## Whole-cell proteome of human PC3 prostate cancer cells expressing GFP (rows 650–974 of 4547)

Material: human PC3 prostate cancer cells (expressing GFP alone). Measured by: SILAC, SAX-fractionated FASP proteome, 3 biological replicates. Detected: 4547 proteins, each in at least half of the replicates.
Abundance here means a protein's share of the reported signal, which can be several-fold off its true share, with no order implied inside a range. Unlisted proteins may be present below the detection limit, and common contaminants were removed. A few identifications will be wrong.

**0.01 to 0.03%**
* ABCD3 – ATP-binding cassette sub-family D member 3
* ABCF1 – ATP-binding cassette sub-family F member 1
* ABCF2 – ATP-binding cassette sub-family F member 2
* ACAT2 – Acetyl-CoA acetyltransferase, cytosolic
* ACOX1 – Peroxisomal acyl-coenzyme A oxidase 1
* ACP1 – Low molecular weight phosphotyrosine protein phosphatase
* ACSL3 – Fatty acid CoA ligase Acsl3
* ACSL4 – Long-chain-fatty-acid--CoA ligase 4
* ACTR2 – Actin-related protein 2
* ADIRF – Adipogenesis regulatory factor
* AGPS – Alkyldihydroxyacetonephosphate synthase, peroxisomal
* AIMP1 – Aminoacyl tRNA synthase complex-interacting multifunctional protein 1
* AK1 – Adenylate kinase isoenzyme 1
* AKR1A1 – Aldo-keto reductase family 1 member A1
* AKR7A2 – Aflatoxin B1 aldehyde reductase member 2
* ALCAM – CD166 antigen
* ALDH1B1 – Aldehyde dehydrogenase X, mitochondrial
* ANP32A – Acidic leucine-rich nuclear phosphoprotein 32 family member A
* ANP32B – Acidic leucine-rich nuclear phosphoprotein 32 family member B
* ANXA4 – Annexin A4
* AP3M1 – AP-3 complex subunit mu-1
* API5 – Apoptosis inhibitor 5
* APMAP – Adipocyte plasma membrane-associated protein
* APP – Amyloid-beta precursor protein
* ARPC5 – Actin-related protein 2/3 complex subunit 5
* ASPH – Aspartyl/asparaginyl beta-hydroxylase
* ATAD3A – ATPase family AAA domain-containing protein 3A
* ATG3 – Ubiquitin-like-conjugating enzyme ATG3
* ATOX1 – Copper transport protein ATOX1
* ATP5PF – ATP synthase peripheral stalk subunit F6, mitochondrial
* ATP6V1C1 – V-type proton ATPase subunit C 1
* BASP1 – Brain acid soluble protein 1
* BLVRB – Flavin reductase (NADPH)
* BPNT1 – 3'(2'),5'-bisphosphate nucleotidase 1
* BUB3 – Mitotic checkpoint protein BUB3
* BZW2 – eIF5-mimic protein 1
* CAB39 – Calcium-binding protein 39
* CALU – Calumenin
* CAPRIN1 – Caprin-1
* CAPZA2 – F-actin-capping protein subunit alpha-2
* CAT – Catalase
* CBR3 – Carbonyl reductase [NADPH] 3
* CBX3 – Chromobox protein homolog 3
* CBX5 – Chromobox protein homolog 5
* CCAR2 – Cell cycle and apoptosis regulator protein 2
* CCDC47 – PAT complex subunit CCDC47
* CD63 – CD63 antigen
* CDC42 – Cell division control protein 42 homolog
* CERS2 – Ceramide synthase 2
* CFL2 – Cofilin-2
* CHMP4B – Charged multivesicular body protein 4b
* CHORDC1 – Cysteine and histidine-rich domain-containing protein 1
* CMBL – Carboxymethylenebutenolidase homolog
* CMPK1 – UMP-CMP kinase
* CNDP2 – Cytosolic non-specific dipeptidase
* CNN3 – Calponin-3
* COL6A1 – Collagen alpha-1(VI) chain
* COMMD9 – COMM domain-containing protein 9
* COPE – Coatomer subunit epsilon
* COPS2 – COP9 signalosome complex subunit 2
* COPS4 – COP9 signalosome complex subunit 4
* COX5A – Cytochrome c oxidase subunit 5A, mitochondrial
* COX6C – Cytochrome c oxidase subunit 6C
* CPSF6 – Cleavage and polyadenylation specificity factor subunit 6
* CPT1A – Carnitine O-palmitoyltransferase 1, liver isoform
* CROCC – Rootletin
* CSNK2A1/CSNK2A3 – Casein kinase II subunit alpha
* CTNNB1 – Catenin beta-1
* CTNND1 – Catenin delta-1
* CTPS1 – CTP synthase 1
* CUTA – Protein CutA
* CYB5A – Cytochrome b5
* CYC1 – Cytochrome c1, heme protein, mitochondrial
* DDAH1 – N(G),N(G)-dimethylarginine dimethylaminohydrolase 1
* DDT/DDTL – D-dopachrome decarboxylase
* DDX39B – Spliceosome RNA helicase DDX39B
* DDX6 – Probable ATP-dependent RNA helicase DDX6
* DEK – Protein DEK
* DERL1 – Derlin-1
* DHCR7 – 7-dehydrocholesterol reductase
* DHRS7 – Dehydrogenase/reductase SDR family member 7
* DHX30 – ATP-dependent RNA helicase DHX30
* DIAPH1 – Protein diaphanous homolog 1
* DKK1 – Dickkopf-related protein 1
* DNAJA2 – DnaJ homolog subfamily A member 2
* DNAJB1 – DnaJ homolog subfamily B member 1
* DNMT1 – DNA (cytosine-5)-methyltransferase 1
* DPP3 – Dipeptidyl peptidase 3
* DPYSL3 – Dihydropyrimidinase-related protein 3
* DUT – Deoxyuridine 5'-triphosphate nucleotidohydrolase, mitochondrial
* DYNLRB1/DYNLRB2 – Dynein light chain roadblock-type 1
* EEF1D – Elongation factor 1-delta
* EEF1E1 – Eukaryotic translation elongation factor 1 epsilon-1
* EIF1/EIF1B – Eukaryotic translation initiation factor 1
* EIF1AX/EIF1AY – Eukaryotic translation initiation factor 1A, X-chromosomal
* EIF2A – Eukaryotic translation initiation factor 2A
* EIF2AK2 – Interferon-induced, double-stranded RNA-activated protein kinase
* EIF3D – Eukaryotic translation initiation factor 3 subunit D
* EIF3J – Eukaryotic translation initiation factor 3 subunit J
* EIF3K – Eukaryotic translation initiation factor 3 subunit K
* EIF4B – Eukaryotic translation initiation factor 4B
* EMD – Emerin
* ENO2 – Gamma-enolase
* ENSA – Alpha-endosulfine
* ESD – S-formylglutathione hydrolase
* EWSR1 – RNA-binding protein EWS
* FADS2 – Acyl-CoA 6-desaturase
* FAM114A1 – Protein NOXP20
* FBL – rRNA 2'-O-methyltransferase fibrillarin
* FXR1 – RNA-binding protein FXR1
* GALNT2 – Polypeptide N-acetylgalactosaminyltransferase 2
* GBE1 – 1,4-alpha-glucan-branching enzyme
* GLOD4 – Glyoxalase domain-containing protein 4
* GLUD1/GLUD2 – Glutamate dehydrogenase 1, mitochondrial
* GLUL – Glutamine synthetase
* GMFB – Glia maturation factor beta
* GMPPA – Mannose-1-phosphate guanylyltransferase regulatory subunit alpha
* GMPS – GMP synthase [glutamine-hydrolyzing]
* GNAI2 – Guanine nucleotide-binding protein G(i) subunit alpha-2
* GNPNAT1 – Glucosamine 6-phosphate N-acetyltransferase
* GRPEL1 – GrpE protein homolog 1, mitochondrial
* GSPT1 – Eukaryotic peptide chain release factor GTP-binding subunit ERF3A
* GSR – Glutathione reductase, mitochondrial
* GSS – Glutathione synthetase
* GSTM2 – Glutathione S-transferase Mu 2
* GSTM3 – Glutathione S-transferase Mu 3
* GSTO1 – Glutathione S-transferase omega-1
* GTF2I – General transcription factor II-I
* HDAC1 – Histone deacetylase 1
* HIBADH – 3-hydroxyisobutyrate dehydrogenase, mitochondrial
* HM13 – Signal peptide peptidase
* HMGB3 – High mobility group protein B3
* HNRNPDL – Heterogeneous nuclear ribonucleoprotein D-like
* HNRNPUL1 – Heterogeneous nuclear ribonucleoprotein U-like protein 1
* HSPBP1 – Hsp70-binding protein 1
* IGF2BP3 – Insulin-like growth factor 2 mRNA-binding protein 3
* IMPA1 – Inositol monophosphatase 1
* ITGB4 – Integrin beta-4
* JPT1 – Jupiter microtubule associated homolog 1
* KIF5B – Kinesin-1 heavy chain
* KRT7 – Keratin, type II cytoskeletal 7
* LAMP1 – Lysosome-associated membrane glycoprotein 1
* LETM1 – Mitochondrial proton/calcium exchanger protein
* LPCAT1 – Lysophosphatidylcholine acyltransferase 1
* MACROH2A1 – Core histone macro-H2A.1
* MAVS – Mitochondrial antiviral-signaling protein
* MCM2 – DNA replication licensing factor MCM2
* MCM5 – DNA replication licensing factor MCM5
* MCM7 – DNA replication licensing factor MCM7
* MCTS1 – Malignant T-cell-amplified sequence 1
* MGST1 – Microsomal glutathione S-transferase 1
* MLEC – Malectin
* MOGS – Mannosyl-oligosaccharide glucosidase
* MSMP – Prostate-associated microseminoprotein
* MT-CO2 – Cytochrome c oxidase subunit 2
* MYBBP1A – Myb-binding protein 1A
* MYL12B/MYL12A – Myosin regulatory light chain 12B
* NAA15 – N-alpha-acetyltransferase 15, NatA auxiliary subunit
* NANS – N-acetylneuraminate-9-phosphate synthase
* NAPA – Alpha-soluble NSF attachment protein
* NASP – Nuclear autoantigenic sperm protein
* NAT10 – RNA cytidine acetyltransferase
* NCKAP1 – Nck-associated protein 1
* NDUFA4 – Cytochrome c oxidase subunit NDUFA4
* NDUFA9 – NADH dehydrogenase [ubiquinone] 1 alpha subcomplex subunit 9, mitochondrial
* NDUFAB1 – Acyl carrier protein, mitochondrial
* NDUFS1 – NADH-ubiquinone oxidoreductase 75 kDa subunit, mitochondrial
* NDUFS2 – NADH dehydrogenase [ubiquinone] iron-sulfur protein 2, mitochondrial
* NDUFS3 – NADH dehydrogenase [ubiquinone] iron-sulfur protein 3, mitochondrial
* NDUFS8 – NADH dehydrogenase [ubiquinone] iron-sulfur protein 8, mitochondrial
* NEFL – Neurofilament light polypeptide
* NIBAN2 – Protein Niban 2
* NIPSNAP1 – Protein NipSnap homolog 1
* NIT2 – Omega-amidase NIT2
* NMT1 – Glycylpeptide N-tetradecanoyltransferase 1
* NOP58 – Nucleolar protein 58
* NQO1 – NAD(P)H dehydrogenase [quinone] 1
* NRDC – Nardilysin
* NSUN2 – RNA cytosine C(5)-methyltransferase NSUN2
* NUDCD1 – NudC domain-containing protein 1
* NUDT21 – Cleavage and polyadenylation specificity factor subunit 5
* NUMA1 – Nuclear mitotic apparatus protein 1
* NUP155 – Nuclear pore complex protein Nup155
* NUP160 – Nuclear pore complex protein Nup160
* NUTF2 – Nuclear transport factor 2
* OAT – Ornithine aminotransferase, mitochondrial
* OCIAD2 – OCIA domain-containing protein 2
* OGDH – 2-oxoglutarate dehydrogenase complex component E1
* OSBP – Oxysterol-binding protein 1
* OTUB1 – Ubiquitin thioesterase OTUB1
* PAFAH1B2 – Platelet-activating factor acetylhydrolase IB subunit alpha2
* PAK2 – Serine/threonine-protein kinase PAK 2
* PCMT1 – Protein-L-isoaspartate(D-aspartate) O-methyltransferase
* PCYOX1 – Prenylcysteine oxidase 1
* PDAP1 – 28 kDa heat- and acid-stable phosphoprotein
* PDCD6 – Programmed cell death protein 6
* PDLIM7 – PDZ and LIM domain protein 7
* PDXK – Pyridoxal kinase
* PEPD – Xaa-Pro dipeptidase
* PFDN5 – Prefoldin subunit 5
* PFDN6 – Prefoldin subunit 6
* PGM5 – Phosphoglucomutase-like protein 5
* PGRMC2 – Membrane-associated progesterone receptor component 2
* PIN1 – Peptidyl-prolyl cis-trans isomerase NIMA-interacting 1
* PITRM1 – Presequence protease, mitochondrial
* PLEC – Plectin
* PNPLA6 – Patatin-like phospholipase domain-containing protein 6
* PPA2 – Inorganic pyrophosphatase 2, mitochondrial
* PPIF – Peptidyl-prolyl cis-trans isomerase F, mitochondrial
* PRKAR2A – cAMP-dependent protein kinase type II-alpha regulatory subunit
* PSAT1 – Phosphoserine aminotransferase
* PSMB7 – Proteasome subunit beta type-7
* PSMD12 – 26S proteasome non-ATPase regulatory subunit 12
* PSMD4 – 26S proteasome non-ATPase regulatory subunit 4
* PSMD8 – 26S proteasome non-ATPase regulatory subunit 8
* PSMF1 – Proteasome inhibitor PI31 subunit
* PSPC1 – Paraspeckle component 1
* PTPN11 – Tyrosine-protein phosphatase non-receptor type 11
* RAB1A – Ras-related protein Rab-1A
* RAB1B – Ras-related protein Rab-1B
* RAB21 – Ras-related protein Rab-21
* RAB35 – Ras-related protein Rab-35
* RAB8A/RAB8B – Ras-related protein Rab-8A
* RAD23B – UV excision repair protein RAD23 homolog B
* RALY – RNA-binding protein Raly
* RBM14 – RNA-binding protein 14
* RBM25 – RNA-binding protein 25
* RBM8A – RNA-binding protein 8A
* RBMX – RNA-binding motif protein, X chromosome
* RCC2 – Protein RCC2
* RDX – Radixin
* RECQL – ATP-dependent DNA helicase Q1
* REEP5 – Receptor expression-enhancing protein 5
* RETSAT – All-trans-retinol 13,14-reductase
* RNPEP – Aminopeptidase B
* RPL26L1 – Ribosomal protein uL24-like
* RPL32 – Large ribosomal subunit protein eL32
* RPL37A – Large ribosomal subunit protein eL43
* RPS23 – Small ribosomal subunit protein uS12
* RPS26/RPS26P11 – Small ribosomal subunit protein eS26
* RRM1 – Ribonucleoside-diphosphate reductase large subunit
* RTN1 – Reticulon-1
* RTN3 – Reticulon-3
* S100A13 – Protein S100-A13
* SAMHD1 – Deoxynucleoside triphosphate triphosphohydrolase SAMHD1
* SARNP – SAP domain-containing ribonucleoprotein
* SBDS – Ribosome maturation protein SBDS
* SCAMP3 – Secretory carrier-associated membrane protein 3
* SCYL1 – N-terminal kinase-like protein
* SDF4 – 45 kDa calcium-binding protein
* SEC13 – Protein SEC13 homolog
* SEC31A – Protein transport protein Sec31A
* SF3A1 – Splicing factor 3A subunit 1
* SF3A3 – Splicing factor 3A subunit 3
* SFXN1 – Sideroflexin-1
* SH3BGRL – Adapter SH3BGRL
* SKP1 – S-phase kinase-associated protein 1
* SLC12A2 – Solute carrier family 12 member 2
* SLC25A1 – Tricarboxylate transport protein, mitochondrial
* SLC38A2 – Sodium-coupled neutral amino acid symporter 2
* SLC3A2 – Amino acid transporter heavy chain SLC3A2
* SLIRP – SRA stem-loop-interacting RNA-binding protein, mitochondrial
* SNRNP70 – U1 small nuclear ribonucleoprotein 70 kDa
* SNRPB/SNRPN – Small nuclear ribonucleoprotein-associated proteins B and B'
* SNRPF – Small nuclear ribonucleoprotein F
* SNRPG/SNRPGP15 – Small nuclear ribonucleoprotein G
* SNX2 – Sorting nexin-2
* SNX3 – Sorting nexin-3
* SNX6 – Sorting nexin-6
* SPATS2L – SPATS2-like protein
* SPR – Sepiapterin reductase
* SQOR – Sulfide:quinone oxidoreductase, mitochondrial
* SRPRB – Signal recognition particle receptor subunit beta
* SRRT – Serrate RNA effector molecule homolog
* SRSF3 – Serine/arginine-rich splicing factor 3
* SRSF9 – Serine/arginine-rich splicing factor 9
* SSRP1 – FACT complex subunit SSRP1
* STMN1 – Stathmin
* STT3B – Dolichyl-diphosphooligosaccharide--protein glycosyltransferase subunit STT3B
* SUCLA2 – Succinate--CoA ligase [ADP-forming] subunit beta, mitochondrial
* SUCLG2 – Succinate--CoA ligase [GDP-forming] subunit beta, mitochondrial
* SYAP1 – Synapse-associated protein 1
* SYNGR2 – Synaptogyrin-2
* TARDBP – TAR DNA-binding protein 43
* TBCB – Tubulin-folding cofactor B
* TCOF1 – Treacle protein
* TECR – Very-long-chain enoyl-CoA reductase
* TFAM – Transcription factor A, mitochondrial
* TFG – Protein TFG
* THRAP3 – Thyroid hormone receptor-associated protein 3
* TMED10 – Transmembrane emp24 domain-containing protein 10
* TMED9 – Transmembrane emp24 domain-containing protein 9
* TMEM205 – Transmembrane protein 205
* TMEM43 – Transmembrane protein 43
* TOMM34 – Mitochondrial import receptor subunit TOM34
* TOMM40 – Mitochondrial import receptor subunit TOM40 homolog
* TOPBP1 – DNA topoisomerase 2-binding protein 1
* TPD52L2 – Tumor protein D54
* TPM4 – Tropomyosin alpha-4 chain
* TPR – Nucleoprotein TPR
* TRA2B – Transformer-2 protein homolog beta
* TRIM4 – E3 ubiquitin-protein ligase TRIM4
* TRMT10C – tRNA methyltransferase 10 homolog C
* TSN – Translin
* TSPO – Translocator protein
* TTC19 – Tetratricopeptide repeat protein 19, mitochondrial
* TUBB3 – Tubulin beta-3 chain
* TUBB8 – Tubulin beta-8 chain
* TWF1 – Twinfilin-1
* U2AF1/U2AF1L4 – Splicing factor U2AF 35 kDa subunit
* UAP1 – UDP-N-acetylhexosamine pyrophosphorylase
* UBE2Z – Ubiquitin-conjugating enzyme E2 Z
* UBL5 – Ubiquitin-like protein 5
* UBR4 – E3 ubiquitin-protein ligase UBR4
* UGGT1 – UDP-glucose:glycoprotein glucosyltransferase 1
* USO1 – General vesicular transport factor p115
* USP5 – Ubiquitin carboxyl-terminal hydrolase 5
* VBP1 – Prefoldin subunit 3
* VPS26A – Vacuolar protein sorting-associated protein 26A
* VTA1 – Vacuolar protein sorting-associated protein VTA1 homolog
* WARS1 – Tryptophan--tRNA ligase, cytoplasmic
* XPOT – Exportin-T
* XRN2 – 5'-3' exoribonuclease 2
* YBX1 – Y-box-binding protein 1
* ZMPSTE24 – CAAX prenyl protease 1 homolog